# uroporphyrinogen-III C-methyltransferase (ZMO1271), Zymomonas mobilis

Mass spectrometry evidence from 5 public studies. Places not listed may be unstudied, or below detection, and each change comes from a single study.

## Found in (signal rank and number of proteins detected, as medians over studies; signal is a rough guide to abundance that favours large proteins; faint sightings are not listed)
• cultured cells [#700 of 1500 (5 studies, 630 to 850)]

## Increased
• Zymomonas mobilis ZM4 cells grown in rich medium with glucose; aerobic vs anaerobic growth, rich medium, growth phase: 1.9-fold (n=3)
• Zymomonas mobilis ZM4 cells grown in rich medium with glucose; aerobic vs anaerobic growth, rich medium, stationary phase: 1.7-fold (n=3)
• Zymomonas mobilis ZM4 cultures grown anaerobically; 0.15 M isobutanol vs untreated minimal medium: 1.8-fold (n=4)

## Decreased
• extracellular fraction (culture supernatant) of Zymomonas mobilis ZM4 expressing Caulobacter crescentus glycosyl hydrolase GH3; cellobiose-adapted growth vs glucose growth: 2.6-fold (n=3)
• extracellular fraction (culture supernatant) of Zymomonas mobilis ZM4 expressing Caulobacter crescentus glycosyl hydrolase GH3; sucrose-adapted growth vs glucose growth: 1.9-fold (n=3)
• anaerobic minimal-medium cultures of Zymomonas mobilis ZM4 grown on glucose; ammonium-limited shift to N2 fixation (2 h) vs ammonium-replete control at 2 h: 2.1-fold (n=2)
• anaerobic minimal-medium cultures of Zymomonas mobilis ZM4 grown on glucose; 6 h vs first sample during ammonium-limited shift to N2 fixation: 3.1-fold (n=3)
• Zymomonas mobilis ZM4 cultures grown anaerobically; 50% hydrolysate vs minimal medium: 1.6-fold (n=3)
• Zymomonas mobilis ZM4 cultures grown anaerobically; 100% hydrolysate vs minimal medium: 1.7-fold (n=3)